Methionine aminopeptidase 1 (Metap1), Mus musculus (entries 1 to 164 of 329)

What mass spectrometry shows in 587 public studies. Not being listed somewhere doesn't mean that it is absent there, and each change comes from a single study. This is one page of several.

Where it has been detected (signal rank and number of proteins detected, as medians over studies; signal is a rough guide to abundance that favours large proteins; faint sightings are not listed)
  lens: rank 450 of 3100 (2 studies, 360 to 550)
  small cell lung cancer cells: rank 690 of 5700 (1 study)
  lens fiber cells: rank 510 of 2300 (1 study)
  iKras PDAC cells: rank 770 of 5100 (1 study)
  mIMCD-3 cells: rank 810 of 5100 (2 studies, 680 to 940)
  CGR8 cells: rank 880 of 6000 (1 study)
  pancreatic cancer cells: rank 1100 of 7100 (1 study)
  kidney medullary cells: rank 820 of 4200 (1 study)
  lung adenocarcinoma cells: rank 940 of 5500 (1 study)
  pericytes: rank 960 of 5000 (1 study)
  blood progenitor cells: rank 1200 of 8300 (1 study)
  somites: rank 1200 of 7500 (1 study)
  Ba/F3 cells: rank 980 of 4900 (3 studies, 970 to 1200)
  activated CD4+ T cells: rank 960 of 4600 (2 studies, 940 to 970)
  mammary xenograft tumor (Homo sapiens with Mus musculus): rank 1300 of 8100 (1 study)
  BV-2 cells: rank 1100 of 6000 (5 studies, 1100 to 2200)
  J774A.1 cells: rank 1100 of 5900 (1 study)
  pluripotent stem cells: rank 1200 of 7000 (1 study)
  posterior presomitic mesoderm: rank 1300 of 7400 (1 study)
  MutuDC cells: rank 1200 of 6400 (1 study)
  immortalized bone marrow-derived macrophages: rank 980 of 4400 (5 studies, 560 to 2400)
  reticulocytes: rank 670 of 2000 (1 study)
  podocytes: rank 1300 of 7400 (1 study)
  AML12 cells: rank 960 of 4100 (3 studies, 460 to 1000)
  anterior presomitic mesoderm: rank 1300 of 7500 (1 study)
  lymph node T cells: rank 1300 of 7000 (1 study)
  LM3 cells: rank 1200 of 5800 (1 study)
  gastruloids: rank 1100 of 5000 (1 study)
  3T3-L1 adipocytes: rank 870 of 3000 (1 study)
  spermatogonia: rank 1200 of 5900 (2 studies, 920 to 1500)
  LLC cells: rank 1200 of 5500 (1 study)
  visceral adipose tissue: rank 1300 of 6300 (2 studies, 760 to 1800)
  large intestine: rank 1400 of 7300 (1 study)
  retinal progenitor cells: rank 1100 of 4700 (1 study)
  small intestine: rank 1300 of 6000 (2 studies, 770 to 1800)
  ML-1 cells: rank 1400 of 7000 (1 study)
  bone marrow-derived dendritic cells: rank 950 of 3200 (1 study)
  head: rank 1300 of 5800 (1 study)
  Neuro-2a cells: rank 1400 of 6900 (3 studies, 1300 to 2400)
  intestinal epithelial cells: rank 1500 of 7300 (1 study)
  fibroblasts: rank 1400 of 6400 (2 studies, 1100 to 1700)
  activated splenocytes: rank 1300 of 5000 (1 study)
  pancreas: rank 1500 of 7000 (3 studies, 1200 to 1800)
  pancreatic epithelial cells: rank 1300 of 5400 (1 study)
  stomach: rank 1600 of 7700 (3 studies, 1600 to 2100)
  Hepa 1-6 cells: rank 1400 of 6100 (2 studies, 1300 to 1500)
  CLU177 cells: rank 1200 of 4100 (1 study)
  subcutaneous adipose tissue: rank 1500 of 6200 (2 studies, 840 to 2100)
  colon epithelium (Mus musculus with Citrobacter rodentium): rank 1500 of 6300 (1 study)
  muscle satellite cells: rank 960 of 2700 (1 study)
  embryonic stem cells: rank 1300 of 4900 (26 studies, middle half 1100 to 1700)
  AML cells: rank 1400 of 5600 (1 study)
  IMG microglial cells: rank 1700 of 7700 (2 studies, 1600 to 1800)
  RAW264.7 cells: rank 1400 of 5300 (3 studies, 1300 to 1400)
  primary myoblasts: rank 1400 of 5000 (2 studies, 1200 to 1500)
  midbrain: rank 1400 of 5100 (1 study)
  intestinal organoids: rank 1300 of 4600 (3 studies, 1100 to 1800)
  embryo head: rank 1700 of 7400 (1 study)
  B16-F10 cells: rank 1700 of 7400 (1 study)
  jejunum: rank 1500 of 5400 (3 studies, 1400 to 1800)
  dorsal root ganglion: rank 1800 of 7900 (3 studies)
  spermatocytes: rank 1700 of 7000 (1 study)
  paw skin: rank 1700 of 6900 (2 studies, 1400 to 1900)
  embryonic fibroblasts: rank 1400 of 5000 (25 studies, middle half 1200 to 1700)
  Hoxb8-derived macrophages: rank 1400 of 5100 (2 studies, 1400 to 1500)
  neural progenitor cells: rank 1400 of 4600 (2 studies, 1000 to 1800)
  blastocyst: rank 1400 of 4400 (3 studies, 830 to 2700)
  BMA3.1A7 cells: rank 1500 of 5500 (1 study)
  renal proximal tubule cells: rank 930 of 2000 (1 study)
  quadriceps muscle: rank 1100 of 3100 (3 studies, 830 to 1500)
  lung fibroblasts: rank 1700 of 7100 (1 study)
  Paneth cells: rank 1400 of 4600 (1 study)
  Paneth cells (Mus musculus with Salmonella enterica): rank 1400 of 4600 (1 study)
  blood myeloid cells: rank 1600 of 6000 (1 study)
  bone marrow inflammatory monocytes: rank 1700 of 6700 (1 study)
  NIH-3T3 cells: rank 1400 of 4600 (8 studies, middle half 1200 to 1900)
  Y1 cells: rank 1200 of 3400 (1 study)
  Pfa1 cells: rank 1400 of 4100 (1 study)
  gonadal adipose tissue: rank 1700 of 6400 (1 study)
  mammary tumor cells: rank 1100 of 2800 (2 studies, 590 to 1700)
  gastrocnemius muscle: rank 1200 of 3400 (5 studies, 1100 to 1500)
  diaphragm: rank 1700 of 6100 (1 study)
  induced regulatory T cells: rank 1300 of 3800 (1 study)
  skeletal muscle: rank 1300 of 3700 (12 studies, middle half 1100 to 1600)
  round spermatids: rank 1700 of 6100 (2 studies, 1600 to 1800)
  muscle: rank 1300 of 3500 (1 study)
  Hoxb8-FL cells: rank 1100 of 2600 (1 study)
  Th2 cells: rank 1900 of 7200 (2 studies, 1200 to 2500)
  bone marrow: rank 1500 of 4400 (4 studies, 1400 to 3400)
  cecum: rank 1400 of 4200 (1 study)
  cytotoxic T cells: rank 1800 of 6600 (5 studies, 1200 to 2000)
  spleen T cells: rank 1300 of 3300 (1 study)
  tenocytes: rank 1800 of 6200 (1 study)
  NCU10K cells: rank 1300 of 3600 (1 study)
  pre-B cells: rank 1300 of 3100 (1 study)
  skin fibroblasts: rank 1700 of 5400 (1 study)
  C2C12 cells: rank 1800 of 6100 (2 studies, 1600 to 1900)
  hippocampal neurons: rank 2000 of 7300 (2 studies, 960 to 3000)
  soleus muscle: rank 1600 of 4800 (5 studies, 770 to 2300)
  tibialis anterior muscle: rank 1200 of 2400 (2 studies, 1100 to 1200)
  macrophages: rank 1700 of 5500 (2 studies, 1700 to 1800)
  activated B cells: rank 2100 of 7800 (2 studies, 1600 to 2500)
  leukemia stem cells: rank 1800 of 6100 (2 studies, 1800 to 1900)
  preCFU-E bone marrow progenitors: rank 1600 of 4400 (1 study)
  immortalized macrophages: rank 1400 of 3400 (2 studies, 970 to 1800)
  CD8+ T cells: rank 1900 of 6500 (15 studies, middle half 1200 to 2200)
  Pfa1 embryonic fibroblasts: rank 1000 of 1900 (1 study)
  E0771 cells: rank 1900 of 6000 (1 study)
  colon: rank 1500 of 3900 (9 studies, middle half 1300 to 2200)
  cancer-associated fibroblasts: rank 1800 of 5500 (1 study)
  fetal liver HSPCs: rank 1500 of 3800 (1 study)
  bone marrow-derived macrophages: rank 1800 of 5600 (10 studies, middle half 1500 to 2100)
  B16 cells: rank 1800 of 5600 (1 study)
  cortical neurons (Mus musculus with West Nile virus): rank 1700 of 4800 (1 study)
  pancreatic cancer organoids: rank 1800 of 5100 (1 study)
  cortical thymic epithelial cells: rank 1300 of 2900 (1 study)
  cultured microglia: rank 2100 of 7000 (1 study)
  dentate gyrus: rank 1700 of 4700 (1 study)
  preMegE bone marrow progenitors: rank 1600 of 4200 (1 study)
  bone marrow pro/pre-B cells: rank 1600 of 4200 (1 study)
  liver: rank 1800 of 5100 (75 studies, middle half 1500 to 2300)
  ileum: rank 1600 of 3800 (2 studies, 800 to 2300)
  colon epithelial cells: rank 1900 of 5800 (4 studies, 1600 to 2400)
  neural stem cells: rank 1600 of 4000 (3 studies, 1500 to 3700)
  lineage-negative bone marrow cells: rank 1600 of 4000 (1 study)
  colon (Mus musculus with Citrobacter rodentium): rank 1800 of 4700 (1 study)
  T cells: rank 2000 of 6100 (3 studies, 1800 to 2700)
  cortical neurons: rank 1800 of 4900 (7 studies, 1300 to 3500)
  RIL-175 cells: rank 1100 of 1900 (1 study)
  heart left ventricle: rank 1800 of 4600 (4 studies, 1400 to 2300)
  spleen: rank 2300 of 7800 (8 studies, middle half 1900 to 2900)
  T-cell blasts: rank 1700 of 4100 (1 study)
  thymus: rank 2300 of 7800 (3 studies, 1700 to 3000)
  MPC3 cells: rank 1300 of 2500 (1 study)
  kidney: rank 2000 of 5700 (21 studies, middle half 1700 to 2400)
  embryonic cerebral cortex: rank 2100 of 6200 (2 studies, 1400 to 2800)
  B cells: rank 2200 of 6800 (2 studies, 1800 to 2600)
  CD4+ T cells: rank 2200 of 7100 (7 studies, 1300 to 2900)
  MIN6 cells: rank 2400 of 8300 (1 study)
  primary neurons: rank 2600 of 9200 (1 study)
  GT1-7 cells: rank 1600 of 3700 (1 study)
  intestine: rank 2100 of 6000 (4 studies, 800 to 3000)
  cardiac outflow tract: rank 2100 of 6200 (1 study)
  MEF cells: rank 2000 of 5100 (1 study)
  kidney glomerulus: rank 2600 of 8800 (1 study)
  bEnd.3 cells: rank 2000 of 5300 (2 studies, 1600 to 2400)
  alveolar type 2 cells: rank 1700 of 3700 (1 study)
  muscle-tendon junction: rank 1600 of 3400 (1 study)
  hepatocytes: rank 2300 of 6600 (3 studies, 1700 to 3000)
  naive CD4+ T cells: rank 1700 of 3800 (3 studies, 1700 to 1800)
  sperm: rank 1900 of 4600 (2 studies, 1500 to 2200)
  reprogrammed hepatocytes: rank 1700 of 3800 (1 study)
  glomerulus: rank 2000 of 5300 (2 studies, 1400 to 2700)
  forebrain excitatory neurons: rank 1900 of 4700 (1 study)
  lung tumor: rank 2000 of 5000 (2 studies, 1700 to 2300)
  bone marrow neutrophils: rank 1800 of 4000 (3 studies, 1600 to 2200)
  Th17 cells: rank 1900 of 4600 (2 studies, 1600 to 2200)
  neocortex: rank 2000 of 5100 (1 study)
  lung tumor-derived cells: rank 1200 of 1800 (1 study)
  heart: rank 2000 of 4700 (19 studies, middle half 1800 to 2600)
  γδT17 cells: rank 2300 of 6100 (1 study)
  hypothalamus: rank 2300 of 6000 (3 studies, 2200 to 2600)
  rectus femoris muscle: rank 1500 of 2700 (1 study)
  distal colon: rank 2300 of 6000 (1 study)